## Protein composition of serum from healthy human donors

Whole serum from healthy adults, taken as the control group in a study of myasthenia gravis, was separated by SDS-PAGE without depletion. Each gel lane was cut into bands, digested with trypsin and analysed by LC-MS/MS. Proteins were quantified by the area of their peptides' extracted ion chromatograms.

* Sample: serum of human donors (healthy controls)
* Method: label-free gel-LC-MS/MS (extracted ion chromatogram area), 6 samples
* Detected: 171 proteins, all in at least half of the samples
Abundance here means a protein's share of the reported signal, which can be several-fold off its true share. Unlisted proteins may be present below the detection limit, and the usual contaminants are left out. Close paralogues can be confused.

| Gene | Accession | Protein name | Share (ppm) | Detected in |
| --- | --- | --- | --- | --- |
| ALB | P02768 | Albumin | 190000 | 6/6 |
| APOA1 | P02647 | Apolipoprotein A-I | 94000 | 6/6 |
| IGHG1 | P01857 | Immunoglobulin heavy constant gamma 1 | 68000 | 6/6 |
| IGHG3 | P01860 | Immunoglobulin heavy constant gamma 3 | 59000 | 6/6 |
| IGHG2 | P01859 | Immunoglobulin heavy constant gamma 2 | 42000 | 6/6 |
| SERPINA1 | P01009 | Alpha-1-antitrypsin | 38000 | 6/6 |
| HP | P00738 | Haptoglobin | 38000 | 6/6 |
| IGHG4 | P01861 | Immunoglobulin heavy constant gamma 4 | 36000 | 5/6 |
| TF | P02787 | Serotransferrin | 33000 | 6/6 |
| IGKC | P01834 | Immunoglobulin kappa constant | 26000 | 6/6 |
| HBB | P68871 | Hemoglobin subunit beta | 22000 | 6/6 |
| IGHA1 | P01876 | Immunoglobulin heavy constant alpha 1 | 20000 | 6/6 |
| C3 | P01024 | Complement C3 | 19000 | 6/6 |
| HPR | P00739 | Haptoglobin-related protein | 19000 | 6/6 |
| APOA2 | P02652 | Apolipoprotein A-II | 17000 | 6/6 |
| HPX | P02790 | Hemopexin | 15000 | 6/6 |
| HBA1 | P69905 | Hemoglobin subunit alpha | 14000 | 6/6 |
| GC | P02774 | Vitamin D-binding protein | 14000 | 6/6 |
| C4A | P0C0L4 | Complement C4-A | 13000 | 5/6 |
| C4B | P0C0L5 | Complement C4-B | 13000 | 6/6 |
| A2M | P01023 | Alpha-2-macroglobulin | 12000 | 6/6 |
| TTR | P02766 | Transthyretin | 9900 | 6/6 |
| CP | P00450 | Ceruloplasmin | 9400 | 6/6 |
| HBD | P02042 | Hemoglobin subunit delta | 9100 | 6/6 |
| SERPINA3 | P01011 | Alpha-1-antichymotrypsin | 8700 | 6/6 |
| IGLC2 | P0CG05 | Ig lambda-2 chain C regions | 8400 | 6/6 |
| IGLL5 | B9A064 | Immunoglobulin lambda-like polypeptide 5 | 8000 | 6/6 |
| IGHA2 | P01877 | Immunoglobulin heavy constant alpha 2 | 7800 | 3/6 |
| SERPING1 | P05155 | Plasma protease C1 inhibitor | 6600 | 6/6 |
| AHSG | P02765 | Alpha-2-HS-glycoprotein | 5500 | 6/6 |
| HBG1 | P69891 | Hemoglobin subunit gamma-1 | 4700 | 3/6 |
| A1BG | P04217 | Alpha-1B-glycoprotein | 4600 | 6/6 |
| SERPINC1 | P01008 | Antithrombin-III | 4000 | 6/6 |
| VTN | P04004 | Vitronectin | 4000 | 6/6 |
| CFB | P00751 | Complement factor B | 3900 | 6/6 |
| CLU | P10909 | Clusterin | 3800 | 6/6 |
| ITIH2 | P19823 | Inter-alpha-trypsin inhibitor heavy chain H2 | 3800 | 6/6 |
| ITIH4 | Q14624 | Inter-alpha-trypsin inhibitor heavy chain H4 | 3800 | 6/6 |
| ORM1 | P02763 | Alpha-1-acid glycoprotein 1 | 3400 | 6/6 |
| HSPG2 | P98160 | Basement membrane-specific heparan sulfate proteoglycan core protein | 3300 | 5/6 |
| IGKV3-11 | P04433 | Immunoglobulin kappa variable 3-11 | 3200 | 6/6 |
| IGKV3-20 | P01619 | Immunoglobulin kappa variable 3-20 | 3200 | 6/6 |
| AGT | P01019 | Angiotensinogen | 2800 | 6/6 |
| F2 | P00734 | Prothrombin | 2700 | 6/6 |
| PLG | P00747 | Plasminogen | 2600 | 6/6 |
| APOA4 | P06727 | Apolipoprotein A-IV | 2600 | 6/6 |
| SAA4 | P35542 | Serum amyloid A-4 protein | 2600 | 6/6 |
| ITIH1 | P19827 | Inter-alpha-trypsin inhibitor heavy chain H1 | 2500 | 6/6 |
| AMBP | P02760 | Protein AMBP | 2500 | 6/6 |
| APOE | P02649 | Apolipoprotein E | 2200 | 6/6 |
| HRG | P04196 | Histidine-rich glycoprotein | 2100 | 6/6 |
| APOH | P02749 | Beta-2-glycoprotein 1 | 2100 | 6/6 |
| KNG1 | P01042 | Kininogen-1 | 2100 | 6/6 |
| SERPIND1 | P05546 | Heparin cofactor 2 | 2000 | 6/6 |
| PZP | P20742 | Pregnancy zone protein | 1900 | 3/6 |
| CFH | P08603 | Complement factor H | 1900 | 6/6 |
| IGHM | P01871 | Immunoglobulin heavy constant mu | 1800 | 6/6 |
| GSN | P06396 | Gelsolin | 1700 | 6/6 |
| CPN2 | P22792 | Carboxypeptidase N subunit 2 | 1700 | 6/6 |
| SERPINF2 | P08697 | Alpha-2-antiplasmin | 1700 | 6/6 |
| RBP4 | P02753 | Retinol-binding protein 4 | 1700 | 6/6 |
| ORM2 | P19652 | Alpha-1-acid glycoprotein 2 | 1600 | 6/6 |
| APOB | P04114 | Apolipoprotein B-100 | 1500 | 6/6 |
| IGHV3-7 | P01780 | Immunoglobulin heavy variable 3-7 | 1400 | 6/6 |
| C5 | P01031 | Complement C5 | 1300 | 6/6 |
| AFM | P43652 | Afamin | 1200 | 6/6 |
| APCS | P02743 | Serum amyloid P-component | 1100 | 6/6 |
| LYZ | P61626 | Lysozyme C | 1100 | 6/6 |
| IGKV1-5 | P01602 | Immunoglobulin kappa variable 1-5 | 1100 | 6/6 |
| APOC3 | P02656 | Apolipoprotein C-III | 1100 | 6/6 |
| C1S | P09871 | Complement C1s subcomponent | 1100 | 6/6 |
| IGHV3-13 | P01766 | Immunoglobulin heavy variable 3-13 | 1000 | 3/6 |
| CLEC3B | P05452 | Tetranectin | 930 | 6/6 |
| PON1 | P27169 | Serum paraoxonase/arylesterase 1 | 890 | 6/6 |
| C9 | P02748 | Complement component C9 | 870 | 6/6 |
| GPX3 | P22352 | Glutathione peroxidase 3 | 830 | 6/6 |
| PROS1 | P07225 | Vitamin K-dependent protein S | 820 | 6/6 |
| C8G | P07360 | Complement component C8 gamma chain | 820 | 6/6 |
| C6 | P13671 | Complement component C6 | 740 | 6/6 |
| PGLYRP2 | Q96PD5 | N-acetylmuramoyl-L-alanine amidase | 730 | 6/6 |
| IGFALS | P35858 | Insulin-like growth factor-binding protein complex acid labile subunit | 730 | 6/6 |
| IGKV2D-28 | P01615 | Immunoglobulin kappa variable 2D-28 | 720 | 5/6 |
| KLKB1 | P03952 | Plasma kallikrein | 700 | 6/6 |
| APOC2 | P02655 | Apolipoprotein C-II | 690 | 6/6 |
| SERPINA6 | P08185 | Corticosteroid-binding globulin | 650 | 6/6 |
| APOD | P05090 | Apolipoprotein D | 650 | 6/6 |
| CFI | P05156 | Complement factor I | 590 | 6/6 |
| FN1 | P02751 | Fibronectin | 570 | 6/6 |
| IGLV3-21 | P80748 | Immunoglobulin lambda variable 3-21 | 560 | 5/6 |
| IGLV3-25 | P01717 | Immunoglobulin lambda variable 3-25 | 550 | 6/6 |
| FGA | P02671 | Fibrinogen alpha chain | 530 | 6/6 |
| LRG1 | P02750 | Leucine-rich alpha-2-glycoprotein | 510 | 6/6 |
| C8A | P07357 | Complement component C8 alpha chain | 510 | 5/6 |
| APOL1 | O14791 | Apolipoprotein L1 | 510 | 6/6 |
| C1R | P00736 | Complement C1r subcomponent | 510 | 6/6 |
| LUM | P51884 | Lumican | 470 | 6/6 |
| FGB | P02675 | Fibrinogen beta chain | 460 | 6/6 |
| F12 | P00748 | Coagulation factor XII | 450 | 5/6 |
| AZGP1 | P25311 | Zinc-alpha-2-glycoprotein | 440 | 6/6 |
| C2 | P06681 | Complement C2 | 440 | 5/6 |
| FGG | P02679 | Fibrinogen gamma chain | 420 | 6/6 |
| IGLV1-47 | P01700 | Immunoglobulin lambda variable 1-47 | 410 | 5/6 |
| APOM | O95445 | Apolipoprotein M | 390 | 6/6 |
| SELENOP | P49908 | Selenoprotein P | 380 | 5/6 |
| C7 | P10643 | Complement component C7 | 370 | 5/6 |
| CFHR1 | Q03591 | Complement factor H-related protein 1 | 350 | 6/6 |
| C8B | P07358 | Complement component C8 beta chain | 350 | 6/6 |
| IGKV1-17 | P01599 | Immunoglobulin kappa variable 1-17 | 350 | 4/6 |
| SERPINF1 | P36955 | Pigment epithelium-derived factor | 290 | 6/6 |
| IGLV3-19 | P01714 | Immunoglobulin lambda variable 3-19 | 290 | 6/6 |
| IGHV3-23 | P01764 | Immunoglobulin heavy variable 3-23 | 290 | 3/6 |
| ITIH3 | Q06033 | Inter-alpha-trypsin inhibitor heavy chain H3 | 230 | 6/6 |
| CFD | P00746 | Complement factor D | 200 | 5/6 |
| SERPINA4 | P29622 | Kallistatin | 190 | 6/6 |
| SPP2 | Q13103 | Secreted phosphoprotein 24 | 150 | 6/6 |
| C4BPA | P04003 | C4b-binding protein alpha chain | 140 | 6/6 |
| CA1 | P00915 | Carbonic anhydrase 1 | 140 | 5/6 |
| SERPINA7 | P05543 | Thyroxine-binding globulin | 130 | 6/6 |
| C1RL | Q9NZP8 | Complement C1r subcomponent-like protein | 120 | 6/6 |
| CFHR2 | P36980 | Complement factor H-related protein 2 | 120 | 3/6 |
| CST3 | P01034 | Cystatin-C | 110 | 3/6 |
| ATRN | O75882 | Attractin | 110 | 5/6 |
| GPLD1 | P80108 | Phosphatidylinositol-glycan-specific phospholipase D | 100 | 4/6 |
| IGHV4-34 | P06331 | Immunoglobulin heavy variable 4-34 | 96 | 5/6 |
| LBP | P18428 | Lipopolysaccharide-binding protein | 95 | 5/6 |
| CPN1 | P15169 | Carboxypeptidase N catalytic chain | 93 | 6/6 |
| F10 | P00742 | Coagulation factor X | 90 | 4/6 |
| HABP2 | Q14520 | Factor VII-activating protease | 88 | 3/6 |
| JCHAIN | P01591 | Immunoglobulin J chain | 84 | 4/6 |
| MASP2 | O00187 | Mannan-binding lectin serine protease 2 | 77 | 4/6 |
| IGKV1D-12 | P01611 | Immunoglobulin kappa variable 1D-12 | 76 | 3/6 |
| BTD | P43251 | Biotinidase | 65 | 4/6 |
| PLTP | P55058 | Phospholipid transfer protein | 58 | 4/6 |
| APOC4 | P55056 | Apolipoprotein C-IV | 58 | 6/6 |
| LGALS3BP | Q08380 | Galectin-3-binding protein | 55 | 4/6 |
| SHBG | P04278 | Sex hormone-binding globulin | 52 | 4/6 |
| SERPINA10 | Q9UK55 | Protein Z-dependent protease inhibitor | 49 | 4/6 |
| IGHV1-46 | P01743 | Immunoglobulin heavy variable 1-46 | 48 | 3/6 |
| F13B | P05160 | Coagulation factor XIII B chain | 45 | 4/6 |
| CRP | P02741 | C-reactive protein | 42 | 3/6 |
| CD14 | P08571 | Monocyte differentiation antigen CD14 | 42 | 4/6 |
| RARRES2 | Q99969 | Retinoic acid receptor responder protein 2 | 40 | 5/6 |
| C1QC | P02747 | Complement C1q subcomponent subunit C | 40 | 4/6 |
| THBS4 | P35443 | Thrombospondin-4 | 37 | 5/6 |
| FBLN1 | P23142 | Fibulin-1 | 37 | 3/6 |
| CNDP1 | Q96KN2 | Beta-Ala-His dipeptidase | 37 | 3/6 |
| LPA | P08519 | Apolipoprotein(a) | 34 | 4/6 |
| APOC1 | P02654 | Apolipoprotein C-I | 33 | 3/6 |
| CPB2 | Q96IY4 | Carboxypeptidase B2 | 29 | 3/6 |
| C1QB | P02746 | Complement C1q subcomponent subunit B | 28 | 4/6 |
| HGFAC | Q04756 | Hepatocyte growth factor activator serine protease | 28 | 4/6 |
| CA2 | P00918 | Carbonic anhydrase 2 | 27 | 4/6 |
| TGFBI | Q15582 | Transforming growth factor-beta-induced protein ig-h3 | 23 | 4/6 |
| SAA1 | P0DJI8 | Serum amyloid A-1 protein | 23 | 3/6 |
| F11 | P03951 | Coagulation factor XI | 22 | 3/6 |
| QSOX1 | O00391 | Sulfhydryl oxidase 1 | 19 | 3/6 |
| ANG | P03950 | Angiogenin | 19 | 5/6 |
| F5 | P12259 | Coagulation factor V | 17 | 4/6 |
| MMRN2 | Q9H8L6 | Multimerin-2 | 15 | 3/6 |
| BCHE | P06276 | Cholinesterase | 15 | 3/6 |
| TAGLN2 | P37802 | Transgelin-2 | 12 | 3/6 |
| ARF3 | P61204 | ADP-ribosylation factor 3 | 10 | 3/6 |
| THBS1 | P07996 | Thrombospondin-1 | 9.8 | 4/6 |
| PRG4 | Q92954 | Proteoglycan 4 | 9 | 3/6 |
| MB | P02144 | Myoglobin | 7.6 | 4/6 |
| BLVRB | P30043 | Flavin reductase (NADPH) | 6.4 | 3/6 |
| COL18A1 | P39060 | Collagen alpha-1(XVIII) chain | 6.2 | 3/6 |
| LCN2 | P80188 | Neutrophil gelatinase-associated lipocalin | 5.9 | 3/6 |
| TCEA3 | O75764 | Transcription elongation factor A protein 3 | 4.6 | 4/6 |
| YWHAZ | P63104 | 14-3-3 protein zeta/delta | 4.5 | 3/6 |
| CAMP | P49913 | Cathelicidin antimicrobial peptide | 3.9 | 3/6 |

Albumin, apolipoprotein A-I, immunoglobulin G heavy chains, alpha-1-antitrypsin, haptoglobin and transferrin lead the list, as expected for undepleted serum. Hemoglobin chains rank fairly high, which points to some red-cell lysis during collection. Values are each protein's share of the total measured signal, not absolute amounts.